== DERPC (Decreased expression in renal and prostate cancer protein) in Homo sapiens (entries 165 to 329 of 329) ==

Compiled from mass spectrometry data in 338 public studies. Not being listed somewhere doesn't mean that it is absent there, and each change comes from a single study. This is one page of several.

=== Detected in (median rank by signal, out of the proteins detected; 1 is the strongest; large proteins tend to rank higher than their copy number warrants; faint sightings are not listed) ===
* Huh7 cells [rank 4400 of 7600 (7 studies, 1800 to 5900)]
* HMC3 cells [rank 4500 of 8100 (2 studies, 4000 to 5100)]
* HEL92.1.7 cells [rank 3900 of 5800 (1 study)]
* glioma stem cells [rank 4300 of 7000 (1 study)]
* tumor [rank 4000 of 6200 (1 study)]
* KM12 cells [rank 4200 of 6700 (1 study)]
* cerebral organoids [rank 4500 of 7500 (3 studies, 2800 to 4600)]
* prostate cancer organoids [rank 4300 of 7100 (1 study)]
* endothelial colony forming cells [rank 4700 of 8300 (1 study)]
* LNCaP AI cells [rank 4300 of 6700 (1 study)]
* LPS141 cells [rank 4300 of 6600 (1 study)]
* NCI-H1975 cells [rank 4700 of 7900 (1 study)]
* A549-hACE2 cells [rank 4300 of 6700 (1 study)]
* bone marrow mesenchymal stem cells [rank 4400 of 7100 (1 study)]
* A549 cells (Homo sapiens with Influenza A virus) [rank 4900 of 8600 (1 study)]
* renal proximal tubular epithelial cells [rank 4600 of 7500 (1 study)]
* osteosarcoma cells [rank 4500 of 7100 (1 study)]
* induced hepatocytes [rank 4000 of 5900 (1 study)]
* SW620 cells [rank 4500 of 7200 (2 studies, 3700 to 5300)]
* BJ-5ta cells [rank 4200 of 6400 (1 study)]
* transplanted colon organoids [rank 4400 of 6700 (1 study)]
* neural progenitor cells [rank 4600 of 7500 (2 studies, 4300 to 5000)]
* SEM cells [rank 4800 of 8100 (1 study)]
* SK-MEL-28 cells [rank 5600 of 11000 (1 study)]
* MEG-01 cells [rank 4600 of 7400 (1 study)]
* cortical organoids [rank 4200 of 6100 (1 study)]
* embryonic stem cells [rank 4600 of 7200 (3 studies, 4400 to 5500)]
* HepG2 cells [rank 4900 of 8200 (3 studies, 1400 to 5300)]
* gastric cancer cell lines [rank 4700 of 7500 (1 study)]
* WM239A cells [rank 4600 of 7200 (1 study)]
* TT cells [rank 4900 of 8100 (1 study)]
* A549-hACE2 cells (Homo sapiens with Severe acute respiratory syndrome coronavirus 2) [rank 4500 of 6700 (1 study)]
* Calu-3 cells [rank 4700 of 7400 (1 study)]
* Huh7 cells (Homo sapiens with SARS coronavirus) [rank 4400 of 6500 (1 study)]
* iPSC-derived neuronal cells [rank 4800 of 7600 (1 study)]
* Calu-3 cells (Homo sapiens with Severe acute respiratory syndrome coronavirus 2) [rank 4800 of 7400 (2 studies, 4700 to 4800)]
* Caco-2 cells (Homo sapiens with Severe acute respiratory syndrome coronavirus 2) [rank 4800 of 7400 (1 study)]
* renal proximal tubular epithelial cells (Homo sapiens with BK polyomavirus) [rank 4800 of 7500 (1 study)]
* 1321N1 cells [rank 5800 of 11000 (1 study)]
* pancreatic neuroendocrine neoplasm [rank 4700 of 7000 (1 study)]
* HT-1080 cells [rank 5100 of 8200 (1 study)]
* mammary xenograft tumor (Homo sapiens with Mus musculus) [rank 5100 of 8100 (1 study)]
* mesenchymal stem cells [rank 4700 of 6800 (1 study)]
* ovarian tumor [rank 5100 of 8100 (2 studies, 4300 to 6000)]
* mobilized peripheral blood CD34+ cells [rank 5200 of 8300 (1 study)]
* articular chondrocytes [rank 4900 of 7200 (1 study)]
* kidney tubulointerstitium [rank 4700 of 6800 (1 study)]
* Ewing sarcoma cells [rank 5000 of 7300 (1 study)]
* T-REx-293 cells [rank 5600 of 8900 (1 study)]
* kidney tubular epithelial cells [rank 5800 of 9200 (1 study)]
* KYSE-270 cells [rank 5600 of 8300 (1 study)]
* COR-L24 cells [rank 5700 of 8500 (1 study)]
* iPSC-derived neural cells [rank 5800 of 8300 (1 study)]
* embryoid bodies [rank 6300 of 9500 (1 study)]

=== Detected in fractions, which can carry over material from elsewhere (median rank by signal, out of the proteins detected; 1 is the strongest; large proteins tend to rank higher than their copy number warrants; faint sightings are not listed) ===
* coronary artery endothelial cells, nucleus [rank 300 of 1200 (1 study)]
* iPSC-derived cardiac fibroblast matrix, decellularized extracellular matrix [rank 1300 of 5700 (1 study)]
* glioblastoma cells, mitochondria-associated membranes [rank 2000 of 7500 (1 study)]

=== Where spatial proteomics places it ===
* nucleus [U2OS cells, HEK293 cells]
* 40S and 60S ribosome (UniProt gives nucleus) [THP-1 cells]

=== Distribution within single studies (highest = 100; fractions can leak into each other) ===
* haematopoietic and lymphoid cancer cell lines 100, pancreas cancer cell lines 56, stomach cancer cell lines 52, breast cancer cell lines 52, down to central nervous system cancer cell lines 26
* HT-29 cells 100, induced pluripotent stem cells 45, RKO cells 41
* SK-MEL-1 cells 100, A375 cells 99, SH-4 cells 97, G-361 cells 66, down to RPMI-7951 cells 48
* SU.86.86 cells 100, TT cells 40, COR-L24 cells 29, KYSE-270 cells 23
* Jurkat cells 100, HEK293T cells 43, CAL-33 cells 37, SK-N-AS cells 34
* SNU-182 cells 100, HLF cells 94, Huh7 cells 81, HLE cells 74, down to SNU-387 cells 28
* K562 cells 100, Jurkat cells 99, A431 cells 64, BLM cells 55, down to SK-MEL-2 cells 25
* SNU-182 cells 100, HLF cells 94, Huh7 cells 81, HLE cells 74, down to PH5CM-LTb1 cells 9
* NOMO-1 cells 100, K562 cells 88, MOLM-16 cells 19

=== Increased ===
* human A549-ACE2 cells | DZNep vs vehicle, mock-infected | 5.5× (n=4)
* human A549-ACE2 cells | DZNep vs vehicle, SARS-CoV infected | 6.7× (n=4)
* human A549-ACE2 cells | DZNep vs vehicle, SARS-CoV-2 infected | 4.2× (n=4)
* human acute myeloid leukaemia cells | TGS1 knockdown vs control shRNA | 2× (n=3)
* extracellular vesicles isolated from human amniotic fluid | term vs second trimester gestation | 8.9× (n=6)
* primary normal human bronchial epithelial cells (NHBE) grown in culture | DZNep vs vehicle, mock-infected | 1.7× (n=6)
* primary normal human bronchial epithelial cells (NHBE) grown in culture | DZNep vs vehicle, SARS-CoV infected | 2.5× (n=6)
* primary normal human bronchial epithelial cells (NHBE) grown in culture | DZNep vs vehicle, SARS-CoV-2 infected | 2.1× (n=6)
* human HCT116 cells | indisulam (24 h) vs DMSO | 1.5× (n=6)
* human HEK293 cells | COX6B1 knockout vs wild type | 1.7× (n=3)
* human HEK293 cells | ATP5F1B knockout vs wild type | 1.6× (n=3)
* human HEK293T cells | OX40L overexpression vs wild type | quantified only in OX40L cells (n=4)
* human HEK293T cells | chronic heat stress 39 °C for 1 day vs 37 °C, Hsp90α knockout | 1.5× (n=3)
* human Huh7 hepatoma cells | 10 mM FAC vs untreated | 1.6× (n=4)
* human induced pluripotent stem cells 201B7 vs human dermal fibroblasts HDF1388 in culture | iPSC 201B7 vs parental dermal fibroblasts | 5.1× (n=3)
* human induced pluripotent stem cells differentiated into keratinocytes in culture | passage 0 vs day 17 of differentiation | 3.6× (n=5)
* human Ff-I01 iPSCs differentiated into hepatocyte-like cells in 2D culture | day 7 of differentiation vs day 0 iPSCs | 1.5× (n=3)
* human Jurkat T cells | activation for 6 h vs unstimulated | 1.7× (n=3)
* WHO grade I meningioma tumour tissue from patients | formalin-fixed paraffin-embedded vs fresh frozen preservation | quantified only in FFPE (n=8)
* human SH-SY5Y neuroblastoma cells | differentiated vs undifferentiated, wild type | 2.5× (n=3)
* human SH-SY5Y neuroblastoma cells | retinoic acid then retinoic acid plus TPA in 10% FBS for 6 days vs undifferentiated | 1.6× (n=3)
* human pluripotent stem cells differentiating into cerebral organoids | 8 days vs 0 min of differentiation | 1.3× (n=4)
* human SW620 colorectal adenocarcinoma cells vs human SW480 colorectal adenocarcinoma cells | SW620 vs SW480 cells | 1.6× (n=3)
* human naive pluripotent stem cells differentiated in 2D culture toward trophectoderm | 2% DMSO vs N2B27 medium without DMSO | 1.6×

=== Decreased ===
* human 22Rv1 prostate cancer cells | PeS-9 (4 µM, 48 h) vs DMSO vehicle | 2.3× (n=3)
* human A549 lung adenocarcinoma cells | bleomycin (60 ug/mL, 72 h) vs DMSO control | 1.7× (n=5)
* human A549-ACE2 cells | tubercidin vs DMSO, SARS-CoV infected | 1.6× (n=4)
* human ASC/TERT1 adipose-derived mesenchymal stem cells carrying an empty vector | osteogenic induction for 14 days vs growth medium (day 0), mock control cells | 1.6× (n=3)
* human ASC/TERT1 adipose-derived mesenchymal stem cells carrying a control shRNA vector | osteogenic induction for 14 days vs growth medium (day 0), control shRNA cells | 1.8× (n=3)
* primary B cells isolated from human peripheral blood and cultured | EBV infection (4 days) vs uninfected | 2.3× (n=3)
* primary B cells isolated from human peripheral blood and cultured | EBV infection (7 days) vs uninfected | 2.8× (n=3)
* primary B cells isolated from human peripheral blood and cultured | EBV infection (14 days) vs uninfected | 3.3× (n=3)
* primary B cells isolated from human peripheral blood and cultured | EBV infection (28 days) vs uninfected | 2.9× (n=3)
* human BE(2)-C neuroblastoma cells | metabolite adjuvants vs without adjuvants | 2× (n=3)
* brain organoids derived from human induced pluripotent stem cells | prototypic OROV BeAn infection vs mock | quantified only in Mock (n=3)
* brain organoids derived from human induced pluripotent stem cells | novel reassortant OROV infection vs mock | quantified only in Mock (n=3)
* cultured human cells | covalent PIN1 inhibitor CL41 vs DMSO | 1.7× (n=2)
* cultured human cells | covalent PIN1 inhibitor CL71 vs DMSO | 1.4× (n=2)
* patient-derived GNS166 glioma stem cells cultured as adherent neural stem cell cultures | 5 µM FRB44 vs untreated | 1.6× (n=4)
* human HEK293 cells | BI03058451 (1 µM, 24 h) vs DMSO | 1.4× (n=3)
* human HEK293 cells | CC-885 (1 µM, 24 h) vs DMSO | 1.3× (n=3)
* human HEK293T cells | MG132 vs DMSO in complete medium | 3.1× (n=4)
* human HEK293T cells | MG132 vs DMSO in cysteine-free medium | 2.9× (n=4)
* human HMC3 microglial cells | narciclasine (24 h) vs DMSO | 3.5× (n=3)
* human HMC3 microglial cells | Torin2 (24 h) vs DMSO | 2.3× (n=3)
* human HT29 colorectal cancer cells | PHD2 and GSTP1 double knockout vs control | 1.7× (n=3)
* human Huh7 hepatoma cells | 10 mM FAC with copper vs 10 mM FAC alone | 1.7× (n=4)
* proliferative early-passage human IMR90 lung fibroblasts | Inflachromene (5 days) vs untreated | 1.7× (n=3)
* H9 human embryonic stem cells differentiating into induced neurons by NGN2 induction | day 1 vs day 0 of neuronal differentiation | 2.7× (n=2)
* H9 human embryonic stem cells differentiating into induced neurons by NGN2 induction | day 2 vs day 0 of neuronal differentiation | 2.3× (n=2)
* H9 human embryonic stem cells differentiating into induced neurons by NGN2 induction | day 8 vs day 0 of neuronal differentiation | 1.3× (n=2)
* human iPSC-derived cells carrying doxycycline-inducible NGN2, cultured feeder-free | day 7 of neuronal induction vs undifferentiated iPSCs | 2.8× (n=3)
* human enteroid-derived intestinal epithelial cell monolayers vs human 3D intestinal enteroids | 2D monolayer vs 3D enteroid, both in organoid growth medium | quantified only in 3D OGM (n=3)
* human Ff-I01 iPSCs differentiated into hepatocyte-like cells in 2D culture | day 17 of differentiation vs day 0 iPSCs | 2.6× (n=2)
* human Ff-I01 iPSCs differentiated into hepatocyte-like cells in 2D culture | day 21 of differentiation vs day 0 iPSCs | 2.8× (n=3)
* human JMSU1 bladder cancer cells | erdafitinib-resistant vs parental | 1.8× (n=3)
* immortalized human KM155C25 skeletal muscle satellite cells | differentiation day 1 (24 h) vs proliferating myoblasts (day -1) | 1.3× (n=3)
* human LNCaP prostate cancer cells vs human RWPE-1 benign prostate epithelial cells | LNCaP prostate cancer cells vs benign RWPE-1 cells, both in MEM | 1.9× (n=3)
* human LNCaP cells | compound T (48 h) vs DMSO | 2× (n=3)
* human MCF7 breast cancer cells | STARD7 shRNA knockdown vs control shRNA | 2.4× (n=3)
* human MCF7 breast cancer cells | tamoxifen-resistant (TAMR) vs parental, both serum-starved and unstimulated | 1.9× (n=3)
* human MDA-MB-231 breast cancer cells | palbociclib (7 days) vs DMSO, in serum-containing medium | 1.4× (n=2)
* human MDA-MB-231 breast cancer cells | palbociclib (7 days) vs DMSO, serum-free medium for the last 24 h | 1.4× (n=3)
* human MDA-MB-231 triple-negative breast cancer cells | TR-57 (150 nM, 48 h) vs DMSO vehicle | 1.5× (n=11)
* human PANC-1 pancreatic cancer cells | PRLX-93936 (500 nM, 10 h) vs DMSO | 2.7× (n=3)
* human PANC-1 pancreatic cancer cells | RMC-7977 (168 h) vs DMSO | 2.1× (n=3)
* human PaTu-8902 pancreatic cancer cells | 500 nM brequinar (7 days) vs DMSO | 1.4× (n=3)
* human PaTu-8988T pancreatic cancer cells | 500 nM brequinar (24 h) vs DMSO | 1.5× (n=3)
* human PaTu-8988T pancreatic cancer cells | 5 uM brequinar (24 h) vs DMSO | 2.1× (n=3)
* human PC3 prostate cancer cells vs human RWPE-1 benign prostate epithelial cells | PC3 prostate cancer cells vs benign RWPE-1 cells, both in MEM | 3.7× (n=3)
* human ReNcell neural stem cells differentiated into neurons | day 8 vs day 0 of neuronal induction, 3D culture | 2× (n=2)
* human ReNcell neural stem cells differentiated into neurons | day 18 vs day 0 of neuronal induction, 3D culture | 3.3× (n=2)
* in vitro differentiated human SGBS adipocytes | 10 µM TCBPA vs DMSO (8 days) | 2× (n=4)
* human THP-1 cells | Semliki Forest virus infection vs mock | 4.8× (n=4)
* PMA-differentiated human THP-1 macrophages | MVA infection (4 h) vs mock-infected (4 h) | 1.9× (n=2)
* PMA-differentiated human THP-1 macrophages | MVA infection (12 h) vs mock-infected (12 h) | 4.5× (n=2)
* PMA-differentiated human THP-1 macrophages | MVA infection with cytosine arabinoside (12 h) vs mock-infected (12 h) | 4.7× (n=2)
* PMA-differentiated human THP-1 macrophages | heat-inactivated MVA (12 h) vs mock-infected (12 h) | 1.6× (n=2)
* PMA-differentiated human THP-1 macrophages vs human THP-1 cells | PMA-differentiated M0 macrophages vs undifferentiated THP-1 monocytes | 2.2× (n=3)
* human umbilical vein endothelial cells (HUVEC) cultured under flow or static conditions | laminar shear stress vs static | 2.4× (n=4)
* human umbilical vein endothelial cells (HUVEC) cultured under flow or static conditions | oscillatory shear stress vs static | 1.8× (n=4)

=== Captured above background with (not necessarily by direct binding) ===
* RHBDL4 substrate-trap pull-downs from human cells | RHBDL4 Dap trap vs catalytically dead Ala RHBDL4 | quantified only in Dap trap (n=3)
* streptavidin pull-downs from human cultured cells expressing BirA*-Flag fusions | PHB2-BirA*-Flag pull-down vs BirA*-Flag alone | 4.9× (n=3)
* His-PARP10 pull-downs from human HCT116 cell lysate | PARP10 pull-down vs control pull-down | 3.4× (n=4)
* streptavidin pull-downs of biotinylated proteins from human HEK293T cells expressing BioID-Myc constructs | BioID-Myc-EYA4 pull-down vs BioID-Myc alone | quantified only in BioID-EYA4 (n=4)
* nuclear extracts of human embryonic stem cell-derived retinal pigmented epithelium (hES-RPE) cells | BRG1 immunoprecipitation vs IgG control | quantified only in BRG1 IP (n=3)
* GFP-Trap pull-downs from human hTERT-RPE1 cells stably expressing GFP-WDFY2 vs GFP-Trap pull-downs from human hTERT-RPE1 cells stably expressing GFP | GFP-WDFY2 pull-down vs GFP alone | quantified only in GFP-WDFY2 (n=3)
* anti-Migfilin or control IgG immunoprecipitates from human KP4 pancreatic cancer cells | anti-Migfilin pull-down vs control IgG pull-down | quantified only in Migfilin IP (n=3)
* RIME pull-downs from human MCF7 cells | anti-ER pull-down vs rabbit IgG, both DMSO-treated | quantified only in ER DMSO (n=4)
* anti-IgG pull-downs from human NL20 bronchial epithelial cells | SMARCA4 (BRG1) pull-down vs IgG control | 2100× (n=2)

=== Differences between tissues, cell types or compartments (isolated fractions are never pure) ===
* Homo sapiens A549 cells | late vs early endosomes, infected without amphotericin B | 1.7× higher (n=3)
* Homo sapiens HEK293F cells | nuclear fraction vs cytoplasmic fraction | 2.4× higher (n=4)
* Homo sapiens | HT-29 cells vs iPSCs | 2.2× higher (n=3)
* Homo sapiens iPSC-derived cortical neurons | neurites vs somata, wild-type ZNF804A | 1.7× lower (n=5)
* sorted cells of the IDH1-mutant astrocytoma-derived line LGG275 after growth factor withdrawal | CD44-negative GLAST-negative oligodendrocyte-like cells vs CD44-positive GLAST-positive astrocyte-like cells | 1.6× higher (n=3)
* Homo sapiens | PC3 vs 22RV1 cells, both vehicle controls in full medium | 8.8× lower (n=2)

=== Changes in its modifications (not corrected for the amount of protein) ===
* S302 phosphorylation (P0CG12): human DLD-1 cells | 10% serum (10 min) vs untreated | 22× lower (n=4)